PMK-1 proximity partners in whole Caenorhabditis elegans under oxidative stress

PMK-1 is the C. elegans p38 MAP kinase, which helps protect against reactive oxygen species and other stresses. Worms ubiquitously expressing PMK-1 fused to a biotin ligase (eft-3 promoter) were labelled for 24 hours from the third larval stage while exposed to oxidative stress. Streptavidin pull-downs were compared with those from similarly stressed worms expressing the ligase fused to GFP.

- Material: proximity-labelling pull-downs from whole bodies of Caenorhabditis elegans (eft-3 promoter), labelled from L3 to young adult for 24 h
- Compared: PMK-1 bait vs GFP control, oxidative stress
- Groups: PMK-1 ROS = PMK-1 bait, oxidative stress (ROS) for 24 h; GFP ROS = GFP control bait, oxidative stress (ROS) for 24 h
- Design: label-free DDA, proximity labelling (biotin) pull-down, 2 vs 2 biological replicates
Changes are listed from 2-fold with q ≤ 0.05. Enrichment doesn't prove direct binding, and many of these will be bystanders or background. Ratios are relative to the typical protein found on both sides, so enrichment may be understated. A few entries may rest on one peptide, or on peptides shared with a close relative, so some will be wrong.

Of 3155 proteins tested, 139 were enriched.

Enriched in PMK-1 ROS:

| symbol | description | fold | replicates agreeing | q |
| --- | --- | --- | --- | --- |
| pmk-1 | Mitogen-activated protein kinase pmk-1 | 970-fold | 2/2 | 5e-05 |
| mak-1 | MAP kinase-activated protein kinase mak-1 | 92-fold | 2/2 | 0.0003 |
| daf-1 | Cell surface receptor daf-1 | 18-fold | 2/2 | 0.0003 |
| trm-1 | tRNA (guanine(26)-N(2))-dimethyltransferase | 16-fold | 2/2 | 0.0004 |
| vhp-1 | Protein-tyrosine-phosphatase | 13-fold | 2/2 | 0.0004 |
| CELE_ZK484.3 | Histone H1 | 13-fold | 2/2 | 0.001 |
| sek-1 | Dual specificity mitogen-activated protein kinase kinase sek-1 | 12-fold | 2/2 | 0.0003 |
| CELE_Y48G1C.10 | Myotubularin phosphatase domain-containing protein | 12-fold | 2/2 | 0.0003 |
| rskn-2 | Putative ribosomal protein S6 kinase alpha-2 | 11-fold | 2/2 | 0.0002 |
| rae-1 | mRNA export factor rae-1 | 11-fold | 2/2 | 0.0004 |
| farl-11 | DUF3402 domain-containing protein | 11-fold | 2/2 | 0.0003 |
| mak-2 | MAP kinase-activated protein kinase mak-2 | 10-fold | 2/2 | 0.0003 |
| CELE_Y45F10A.7 | DUF547 domain-containing protein | 9.7-fold | 2/2 | 0.01 |
| F10E9.3 | Uncharacterized protein F10E9.3 | 9.4-fold | 2/2 | 0.001 |
| rnp-8 | RRM domain-containing protein | 9.3-fold | 2/2 | 0.002 |
| nhl-1 | RING finger protein nhl-1 | 8.9-fold | 2/2 | 0.002 |
| rskn-1 | Ribosomal protein S6 kinase | 8.9-fold | 2/2 | 0.005 |
| cmk-1 | Calcium/calmodulin-dependent protein kinase type 1 | 8.7-fold | 2/2 | 0.001 |
| mig-38 | Abnormal cell migration protein 38 | 8.6-fold | 2/2 | 0.003 |
| grld-1 | Glutamate Receptor Level Decreased | 8.4-fold | 2/2 | 0.006 |
| rnp-6 | Poly(U)-binding-splicing factor rnp-6 | 8-fold | 2/2 | 0.0004 |
| dgn-1 | Dystroglycan | 7-fold | 2/2 | 0.002 |
| CELE_Y67D8A.2 | Phosphorylase b kinase regulatory subunit | 6.7-fold | 2/2 | 0.0006 |
| ppk-2 | PIPK domain-containing protein | 6.3-fold | 2/2 | 0.001 |
| atg-2 | Autophagy-related protein 2 | 6.3-fold | 2/2 | 0.0004 |
| nhr-80 | Nuclear hormone receptor family member nhr-80 | 6.2-fold | 2/2 | 0.001 |
| CELE_K04F10.3 | Endoplasmic reticulum-like protein | 6.2-fold | 2/2 | 0.03 |
| gtf-2e2 | Transcription initiation factor IIE subunit beta | 5.9-fold | 2/2 | 0.003 |
| taf-3 | PHD-type domain-containing protein | 5.8-fold | 2/2 | 0.005 |
| haf-3 | HAlF transporter (PGP related) | 5.8-fold | 2/2 | 0.002 |
| hoe-1 | Zinc phosphodiesterase ELAC protein 2 homolog | 5.8-fold | 2/2 | 0.03 |
| best-14 | Bestrophin homolog 14 | 5.1-fold | 2/2 | 0.006 |
| mtm-1 | Phosphatidylinositol-3,5-bisphosphate 3-phosphatase mtm-1 | 5.1-fold | 2/2 | 0.0009 |
| CELE_Y48G1C.12 | Anaphase-promoting complex subunit 10 | 4.9-fold | 2/2 | 0.01 |
| C09E7.4 | Dimer_Tnp_hAT domain-containing protein | 4.8-fold | 2/2 | 0.003 |
| ipla-7 | PNPLA domain-containing protein | 4.8-fold | 2/2 | 0.02 |
| madf-9 | MADF domain-containing protein | 4.7-fold | 2/2 | 0.009 |
| rga-5 | Rho-GAP domain-containing protein | 4.7-fold | 2/2 | 0.02 |
| npp-10 | Nuclear pore complex protein Nup98-Nup96 | 4.6-fold | 2/2 | 0.0005 |
| lin-15B | Protein lin-15B | 4.5-fold | 2/2 | 0.006 |
| CELE_Y82E9BR.16 | MFS domain-containing protein | 4.2-fold | 2/2 | 0.05 |
| C49H3.6 | CortBP2 domain-containing protein | 4.2-fold | 2/2 | 0.05 |
| cyn-4 | Peptidyl-prolyl cis-trans isomerase 4 | 4-fold | 2/2 | 0.006 |
| sftb-6 | Splicing factor 3B subunit 6-like protein | 3.9-fold | 2/2 | 0.006 |
| paqr-2 | Progestin and AdipoQ Receptor family | 3.9-fold | 2/2 | 0.01 |
| rad-26 | Helicase ARIP4 | 3.9-fold | 2/2 | 0.009 |
| ostb-1 | Dolichyl-diphosphooligosaccharide--protein glycosyltransferase 48 kDa subunit | 3.8-fold | 2/2 | 0.006 |
| tbb-6 | Tubulin beta chain | 3.6-fold | 2/2 | 0.04 |
| CELE_Y50D7A.3 | Phosphorylase kinase | 3.6-fold | 2/2 | 0.002 |
| B0416.5 | Uncharacterized protein B0416.5 | 3.6-fold | 2/2 | 0.006 |
| CELE_T12G3.2 | Protein kinase domain-containing protein | 3.5-fold | 2/2 | 0.009 |
| CELE_K09E9.3 | Transcription initiation factor TFIID subunit 5 | 3.5-fold | 2/2 | 0.02 |
| tads-1 | Replication termination factor 2 | 3.4-fold | 2/2 | 0.02 |
| CELE_M4.1 | FHA domain-containing protein | 3.4-fold | 2/2 | 0.003 |
| C15C6.3 | YTH domain-containing protein | 3.4-fold | 2/2 | 0.03 |
| CELE_F07E5.5 | CCHC-type domain-containing protein | 3.4-fold | 2/2 | 0.009 |
| sumv-1 | Protein sumv-1 | 3.3-fold | 2/2 | 0.02 |
| kup-1 | Protein kup-1 | 3.3-fold | 2/2 | 0.01 |
| CELE_R07E4.5 | VWFA domain-containing protein | 3.3-fold | 2/2 | 0.02 |
| atf-7 | Transcription factor atf-7 | 3.3-fold | 2/2 | 0.004 |
| gtf-2f2 | General transcription factor IIF subunit 2 | 3.3-fold | 2/2 | 0.005 |
| mdt-26 | TFIIS N-terminal domain-containing protein | 3.3-fold | 2/2 | 0.02 |
| CELE_ZK858.7 | tRNA (adenine(58)-N(1))-methyltransferase non-catalytic subunit TRM6 | 3.2-fold | 2/2 | 0.008 |
| CELE_F40A3.2 | EGF-like domain-containing protein | 3.2-fold | 2/2 | 0.01 |
| gad-1 | Gastrulation defective protein 1 | 3.2-fold | 2/2 | 0.007 |
| nhr-17 | Nuclear Hormone Receptor family | 3.1-fold | 2/2 | 0.02 |
| C14B1.8 | FGFR1 oncogene partner 2 homolog | 3.1-fold | 2/2 | 0.01 |
| pus-1 | PseudoU_synth_1 domain-containing protein | 3.1-fold | 2/2 | 0.02 |
| sea-2 | Signal element on autosome protein 2 | 3.1-fold | 2/2 | 0.009 |
| mac-1 | Protein mac-1 | 3.1-fold | 2/2 | 0.006 |
| CELE_Y63D3A.7 | Complex I-B8 | 3.1-fold | 2/2 | 0.01 |
| nep-18 | NEPrilysin metallopeptidase family | 3.1-fold | 2/2 | 0.02 |
| sftb-1 | SF3b1 domain-containing protein | 3.1-fold | 2/2 | 0.001 |
| ept-1 | EthanolaminePhosphoTransferase 1 homolog | 3.1-fold | 2/2 | 0.02 |
| efl-1 | E2F_TDP domain-containing protein | 3.1-fold | 2/2 | 0.006 |
| clc-6 | CLaudin-like in Caenorhabditis | 2.9-fold | 2/2 | 0.003 |
| dpl-1 | Transcription factor dpl-1 | 2.9-fold | 2/2 | 0.008 |
| snf-3 | Sodium- and chloride-dependent betaine transporter | 2.9-fold | 2/2 | 0.006 |
| CELE_F35C11.6 | Uncharacterized protein | 2.9-fold | 2/2 | 0.03 |
| ttn-1 | Titin homolog | 2.9-fold | 2/2 | 0.002 |
| CELE_Y51H7C.7 | Nuclear nucleic acid-binding protein C1D | 2.9-fold | 2/2 | 0.04 |
| ptl-1 | Microtubule-associated protein | 2.9-fold | 2/2 | 0.04 |
| atgp-1 | Alpha-glucosidase | 2.9-fold | 2/2 | 0.004 |
| lpd-2 | LiPid Depleted | 2.9-fold | 2/2 | 0.04 |
| B0511.7 | FHA domain-containing protein | 2.8-fold | 2/2 | 0.03 |
| sftb-2 | PSP domain-containing protein | 2.8-fold | 2/2 | 0.004 |
| CELE_T19B4.5 | Uncharacterized protein | 2.8-fold | 2/2 | 0.008 |
| trak-1 | HAP1 N-terminal domain-containing protein | 2.7-fold | 2/2 | 0.04 |
| hlh-1 | Myoblast determination protein 1 homolog | 2.7-fold | 2/2 | 0.03 |
| npp-1 | Nup54 domain-containing protein | 2.7-fold | 2/2 | 0.002 |
| ZK370.4 | Patatin-like phospholipase domain-containing protein ZK370.4 | 2.6-fold | 2/2 | 0.007 |
| ddx-46 | RNA helicase | 2.6-fold | 2/2 | 0.003 |
| CELE_K07E3.1 | Bromo domain-containing protein | 2.6-fold | 2/2 | 0.03 |
| cdc-73 | Cell division cycle protein 73 | 2.5-fold | 2/2 | 0.01 |
| nol-10 | NUC153 domain-containing protein | 2.5-fold | 2/2 | 0.02 |
| CELE_F52B5.3 | Probable ATP-dependent RNA helicase spindle-E | 2.5-fold | 2/2 | 0.03 |
| drap-1 | CBFD_NFYB_HMF domain-containing protein | 2.5-fold | 2/2 | 0.02 |
| sinh-1 | Stress-activated map kinase-interacting protein 1 homolog | 2.5-fold | 2/2 | 0.008 |
| jhdm-1 | JmjC domain-containing histone demethylation protein 1 | 2.5-fold | 2/2 | 0.02 |
| cyn-16 | PPIase cyclophilin-type domain-containing protein | 2.5-fold | 2/2 | 0.02 |
| alh-9 | Putative aldehyde dehydrogenase family 7 member A1 homolog | 2.5-fold | 2/2 | 0.05 |
| CELE_W02A11.1 | tRNA (adenine(58)-N(1))-methyltransferase catalytic subunit TRMT61A | 2.5-fold | 2/2 | 0.01 |
| nkb-1 | Sodium/potassium-transporting ATPase subunit beta-1 | 2.5-fold | 2/2 | 0.05 |
| row-1 | Relative of Woc homolog | 2.4-fold | 2/2 | 0.01 |
| cdk-12 | Cyclin-dependent kinase 12 | 2.4-fold | 2/2 | 0.02 |
| hum-1 | Heavy chain, Unconventional Myosin | 2.4-fold | 2/2 | 0.003 |
| plpp-1.1 | AcidPPc domain-containing protein | 2.4-fold | 2/2 | 0.04 |
| znf-598 | RING-type E3 ubiquitin transferase | 2.4-fold | 2/2 | 0.005 |
| rtfo-1 | RNA polymerase-associated protein RTF1 homolog | 2.4-fold | 2/2 | 0.02 |
| mfap-1 | Microfibrillar-associated protein 1 | 2.4-fold | 2/2 | 0.04 |
| rbd-1 | RBD (RNA binding domain) protein | 2.4-fold | 2/2 | 0.01 |
| CELE_F33H1.4 | C2H2-type domain-containing protein | 2.3-fold | 2/2 | 0.04 |
| C34C12.2 | Fibronectin type-III domain-containing protein | 2.3-fold | 2/2 | 0.02 |
| fgt-1 | Facilitated glucose transporter protein 1 | 2.3-fold | 2/2 | 0.01 |
| npp-4 | Nuclear Pore complex Protein | 2.3-fold | 2/2 | 0.003 |
| ads-1 | Alkyldihydroxyacetonephosphate synthase | 2.3-fold | 2/2 | 0.01 |
| CELE_F08F8.9 | Uncharacterized protein | 2.3-fold | 2/2 | 0.03 |
| pnn-1 | Pinin_SDK_memA domain-containing protein | 2.3-fold | 2/2 | 0.05 |
| CELE_T23F2.2 | GRIP domain-containing protein | 2.3-fold | 2/2 | 0.01 |
| lem-2 | LEM protein 2 | 2.3-fold | 2/2 | 0.009 |
| nurf-1 | NURF (Nucleosome remodeling factor) complex homolog | 2.2-fold | 2/2 | 0.01 |
| arrd-25 | Arrestin_C domain-containing protein | 2.2-fold | 2/2 | 0.006 |
| ran-5 | RanBD1 domain-containing protein | 2.2-fold | 2/2 | 0.01 |
| clik-2 | Calponin-like protein clik-2 | 2.2-fold | 2/2 | 0.01 |
| mcd-1 | Modifier of cell death | 2.2-fold | 2/2 | 0.04 |
| dcn-1 | Defective in cullin neddylation protein 1 | 2.2-fold | 2/2 | 0.03 |
| pqn-80 | HUN domain-containing protein | 2.2-fold | 2/2 | 0.04 |
| CELE_F39H11.1 | BCNT-C domain-containing protein | 2.2-fold | 2/2 | 0.01 |
| cdc-5l | Cell Division Cycle related | 2.1-fold | 2/2 | 0.008 |
| CELE_F18C12.3 | SRF-dependent transcription regulation-associated protein | 2.1-fold | 2/2 | 0.03 |
| CELE_T11G6.5 | SET domain-containing protein | 2.1-fold | 2/2 | 0.01 |
| hrpu-1 | B30.2/SPRY domain-containing protein | 2.1-fold | 2/2 | 0.02 |
| F07F6.4 | Uncharacterized protein F07F6.4 | 2.1-fold | 2/2 | 0.006 |
| smu-2 | Smu-2 suppressor of mec-8 and unc-52 protein | 2.1-fold | 2/2 | 0.02 |
| pcyt-2.1 | CTP:phosphoethanolamine cytidylyltransferase | 2.1-fold | 2/2 | 0.05 |
| wwp-1 | E3 ubiquitin-protein ligase wwp-1 | 2-fold | 2/2 | 0.01 |
| nol-14 | NucleOLar protein | 2-fold | 2/2 | 0.009 |
| CELE_F27C1.6 | Small-subunit processome | 2-fold | 2/2 | 0.006 |
| usp-50 | USP domain-containing protein | 2-fold | 2/2 | 0.05 |

MAK-1 is the most strongly enriched partner after the bait. It is joined by other MAPK-activated kinases (MAK-2, RSKN-1, RSKN-2), the activator SEK-1 and the MAPK phosphatase VHP-1. The TGF-beta type I receptor DAF-1 also sits close to the kinase in this condition.